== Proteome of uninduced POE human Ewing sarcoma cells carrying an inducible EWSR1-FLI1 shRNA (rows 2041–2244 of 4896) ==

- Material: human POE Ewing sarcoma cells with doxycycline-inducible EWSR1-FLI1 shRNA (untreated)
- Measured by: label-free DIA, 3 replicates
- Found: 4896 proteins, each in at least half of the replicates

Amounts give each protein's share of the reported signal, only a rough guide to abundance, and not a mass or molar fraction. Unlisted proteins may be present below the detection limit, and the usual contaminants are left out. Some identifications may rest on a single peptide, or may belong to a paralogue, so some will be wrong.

Gene	Protein	Abundance (ppm)
RFC5	Replication factor C subunit 5	54
GFUS	GDP-L-fucose synthase	54
HMOX2	Heme oxygenase 2	53
PSME4	Proteasome activator complex subunit 4	53
GLA	Alpha-galactosidase A	53
PPP6R1	Serine/threonine-protein phosphatase 6 regulatory subunit 1	53
TAGLN2	Transgelin-2	53
SRI	Sorcin	53
RHOG	Rho-related GTP-binding protein RhoG	53
PSIP1	PC4 and SFRS1-interacting protein	53
PCYT1A	Choline-phosphate cytidylyltransferase A	53
MRPL58	Large ribosomal subunit protein mL62	53
TMEM63A	Mechanosensitive cation channel TMEM63A	53
SCPEP1	Retinoid-inducible serine carboxypeptidase	53
STRN	Striatin	53
DFFA	DNA fragmentation factor subunit alpha	53
GOLGA2	Golgin subfamily A member 2	53
PICALM	Phosphatidylinositol-binding clathrin assembly protein	53
COX6C	Cytochrome c oxidase subunit 6C	53
ELP2	Elongator complex protein 2	53
YRDC	Threonylcarbamoyl-AMP synthase	53
NELFA	Negative elongation factor A	53
TBL1XR1	F-box-like/WD repeat-containing protein TBL1XR1	52
JAK1	Tyrosine-protein kinase JAK1	52
EIF3C	Eukaryotic translation initiation factor 3 subunit C	52
PMM2	Phosphomannomutase 2	52
PPFIBP1	Liprin-beta-1	52
EXOC7	Exocyst complex component 7	52
UACA	Uveal autoantigen with coiled-coil domains and ankyrin repeats	52
TLR2	Toll-like receptor 2	52
ZMYM3	Zinc finger MYM-type protein 3	52
HIBCH	3-hydroxyisobutyryl-CoA hydrolase, mitochondrial	52
SLC25A24	Mitochondrial adenyl nucleotide antiporter SLC25A24	52
QTRT2	Queuine tRNA-ribosyltransferase accessory subunit 2	52
PDCL3	Phosducin-like protein 3	52
SEC11A	Signal peptidase complex catalytic subunit SEC11A	52
LGALS9	Galectin-9	52
MFF	Mitochondrial fission factor	52
LSM4	U6 snRNA-associated Sm-like protein LSm4	52
CGN	Cingulin	52
JPT1	Jupiter microtubule associated homolog 1	52
HECTD3	E3 ubiquitin-protein ligase HECTD3	52
MYEF2	Myelin expression factor 2	52
UBXN4	UBX domain-containing protein 4	52
CWF19L1	CWF19-like protein 1	51
GEMIN4	Gem-associated protein 4	51
KPNA3	Importin subunit alpha-4	51
GGCX	Vitamin K-dependent gamma-carboxylase	51
DHX29	ATP-dependent RNA helicase DHX29	51
WDR74	WD repeat-containing protein 74	51
ZRANB2	Zinc finger Ran-binding domain-containing protein 2	51
GPD2	Glycerol-3-phosphate dehydrogenase, mitochondrial	51
SPG21	Maspardin	51
TMED5	Transmembrane emp24 domain-containing protein 5	51
CDC40	Pre-mRNA-processing factor 17	51
ARL6IP4	ADP-ribosylation factor-like protein 6-interacting protein 4	51
CAV2	Caveolin-2	51
IRGQ	Immunity-related GTPase family Q protein	51
MYDGF	Myeloid-derived growth factor	51
P3H1	Prolyl 3-hydroxylase 1	51
MYO18A	Unconventional myosin-XVIIIa	51
SHMT1	Serine hydroxymethyltransferase, cytosolic	51
SMAD4	Mothers against decapentaplegic homolog 4	51
LIG1	DNA ligase 1	51
SH3PXD2A	SH3 and PX domain-containing protein 2A	51
HINT1	Adenosine 5'-monophosphoramidase HINT1	51
TRIM26	Tripartite motif-containing protein 26	51
BLVRA	Biliverdin reductase A	51
JPT2	Jupiter microtubule associated homolog 2	51
TRMT1	tRNA (guanine(26)-N(2))-dimethyltransferase	51
SCAF4	SR-related and CTD-associated factor 4	51
HIP1	Huntingtin-interacting protein 1	50
PFDN4	Prefoldin subunit 4	50
SEC24A	Protein transport protein Sec24A	50
OSBPL9	Oxysterol-binding protein-related protein 9	50
NAE1	NEDD8-activating enzyme E1 regulatory subunit	50
ADD3	Gamma-adducin	50
TRIP11	Thyroid receptor-interacting protein 11	50
CTNNBL1	Beta-catenin-like protein 1	50
AKAP8	A-kinase anchor protein 8	50
TTC1	Tetratricopeptide repeat protein 1	50
PTRH2	Peptidyl-tRNA hydrolase 2, mitochondrial	50
GMPPB	Mannose-1-phosphate guanylyltransferase catalytic subunit beta	50
DIS3	Exosome complex exonuclease RRP44	50
NUDT1	Oxidized purine nucleoside triphosphate hydrolase	50
SPTLC1	Serine palmitoyltransferase 1	50
NUP85	Nuclear pore complex protein Nup85	50
TRA2A	Transformer-2 protein homolog alpha	50
TBXAS1	Thromboxane-A synthase	50
PRC1	Protein regulator of cytokinesis 1	50
NUDT16L1	Tudor-interacting repair regulator protein	50
ATP6V0D1	V-type proton ATPase subunit d 1	50
MTCH1	Mitochondrial carrier homolog 1	50
TUT7	Terminal uridylyltransferase 7	50
SCAF8	SR-related and CTD-associated factor 8	50
ATP11C	Phospholipid-transporting ATPase IG	50
HPRT1	Hypoxanthine-guanine phosphoribosyltransferase	50
HEXB	Beta-hexosaminidase subunit beta	50
RAB11A	Ras-related protein Rab-11A	50
GALK1	Galactokinase	50
IQGAP2	Ras GTPase-activating-like protein IQGAP2	49
COX7A2	Cytochrome c oxidase subunit 7A2, mitochondrial	49
MRPS34	Small ribosomal subunit protein mS34	49
CDK5	Cyclin-dependent kinase 5	49
MRPL21	Large ribosomal subunit protein bL21m	49
CDS2	Phosphatidate cytidylyltransferase 2	49
ASAP1	Arf-GAP with SH3 domain, ANK repeat and PH domain-containing protein 1	49
STAT2	Signal transducer and activator of transcription 2	49
ANXA4	Annexin A4	49
RBBP5	Retinoblastoma-binding protein 5	49
RRS1	Ribosome biogenesis regulatory protein homolog	49
TRNT1	CCA tRNA nucleotidyltransferase 1, mitochondrial	49
POGZ	Pogo transposable element with ZNF domain	49
APRT	Adenine phosphoribosyltransferase	49
FAM98A	Protein FAM98A	49
ATP6V1E1	V-type proton ATPase subunit E 1	49
MRPS22	Small ribosomal subunit protein mS22	49
POLA1	DNA polymerase alpha catalytic subunit	49
PKN1	Serine/threonine-protein kinase N1	49
GAK	Cyclin-G-associated kinase	49
CHCHD1	Small ribosomal subunit protein mS37	49
FRG1	Protein FRG1	49
PPRC1	Peroxisome proliferator-activated receptor gamma coactivator-related protein 1	49
POLR1A	DNA-directed RNA polymerase I subunit RPA1	48
CTSA	Lysosomal protective protein	48
MTMR6	Phosphatidylinositol-3,5-bisphosphate 3-phosphatase MTMR6	48
GNPDA2	Glucosamine-6-phosphate deaminase 2	48
PML	Protein PML	48
VPS52	Vacuolar protein sorting-associated protein 52 homolog	48
UFC1	Ubiquitin-fold modifier-conjugating enzyme 1	48
DHX36	ATP-dependent DNA/RNA helicase DHX36	48
TMEM109	Voltage-gated monoatomic cation channel TMEM109	48
THOC1	THO complex subunit 1	48
RNMT	mRNA cap guanine-N(7) methyltransferase	48
GALNT2	Polypeptide N-acetylgalactosaminyltransferase 2	48
SUPV3L1	ATP-dependent RNA helicase SUPV3L1, mitochondrial	48
LPCAT1	Lysophosphatidylcholine acyltransferase 1	48
PLXDC2	Plexin domain-containing protein 2	48
RBM27	RNA-binding protein 27	48
PSMD10	26S proteasome non-ATPase regulatory subunit 10	48
ZNF512	Zinc finger protein 512	48
TGFBR1	TGF-beta receptor type-1	48
GAR1	H/ACA ribonucleoprotein complex subunit 1	48
RTN1	Reticulon-1	48
SRSF10	Serine/arginine-rich splicing factor 10	48
RBM4	RNA-binding protein 4	47
PDE3A	cGMP-inhibited 3',5'-cyclic phosphodiesterase 3A	47
GPKOW	G-patch domain and KOW motifs-containing protein	47
QTRT1	Queuine tRNA-ribosyltransferase catalytic subunit 1	47
COPG2	Coatomer subunit gamma-2	47
BLVRB	Flavin reductase (NADPH)	47
RAP1GAP	Rap1 GTPase-activating protein 1	47
ATP5ME	ATP synthase F(0) complex subunit e, mitochondrial	47
DDX50	ATP-dependent RNA helicase DDX50	47
MRPL39	Large ribosomal subunit protein mL39	47
PTCD3	Small ribosomal subunit protein mS39	47
PPP1R14B	Protein phosphatase 1 regulatory subunit 14B	47
ANKLE2	Ankyrin repeat and LEM domain-containing protein 2	47
NOL9	Polynucleotide 5'-hydroxyl-kinase NOL9	47
AKAP8L	A-kinase anchor protein 8-like	47
MCCC1	Methylcrotonoyl-CoA carboxylase subunit alpha, mitochondrial	47
UBR5	E3 ubiquitin-protein ligase UBR5	47
PDCD4	Programmed cell death protein 4	47
NECAP1	Adaptin ear-binding coat-associated protein 1	47
TRRAP	Transformation/transcription domain-associated protein	47
TRIP10	Cdc42-interacting protein 4	47
MRPS9	Small ribosomal subunit protein uS9m	47
IFT25	Intraflagellar transport protein 25 homolog	47
CIAPIN1	Anamorsin	47
PUM1	Pumilio homolog 1	46
MGST3	Glutathione S-transferase 3, mitochondrial	46
TRMT112	Multifunctional methyltransferase subunit TRM112-like protein	46
TP53	Cellular tumor antigen p53	46
ZNF277	Zinc finger protein 277	46
ARFIP1	Arfaptin-1	46
SORL1	Sortilin-related receptor	46
PDXP	Chronophin	46
ARL2	ADP-ribosylation factor-like protein 2	46
IL1RAP	Interleukin-1 receptor accessory protein	46
EBP	3-beta-hydroxysteroid-Delta(8),Delta(7)-isomerase	46
ERC1	ELKS/Rab6-interacting/CAST family member 1	46
EMP2	Epithelial membrane protein 2	46
STAMBP	STAM-binding protein	46
RABEP1	Rab GTPase-binding effector protein 1	46
KIF1B	Kinesin-like protein KIF1B	46
GYS1	Glycogen [starch] synthase, muscle	46
KEAP1	Kelch-like ECH-associated protein 1	46
POLD2	DNA polymerase delta subunit 2	46
CSNK2A1	Casein kinase II subunit alpha	46
CHAF1A	Chromatin assembly factor 1 subunit A	46
APP	Amyloid-beta precursor protein	46
ANKRD17	Ankyrin repeat domain-containing protein 17	46
ZFYVE16	Zinc finger FYVE domain-containing protein 16	46
MMP14	Matrix metalloproteinase-14	46
ACTR1B	Beta-centractin	45
LEMD2	LEM domain-containing protein 2	45
AHNAK2	Protein AHNAK2	45
NDUFB9	NADH dehydrogenase [ubiquinone] 1 beta subcomplex subunit 9	45
COPS7B	COP9 signalosome complex subunit 7b	45
MICAL1	[F-actin]-monooxygenase MICAL1	45
BCS1L	Mitochondrial chaperone BCS1	45
RPTOR	Regulatory-associated protein of mTOR	45
SRPK2	SRSF protein kinase 2	45
MAPK3	Mitogen-activated protein kinase 3	45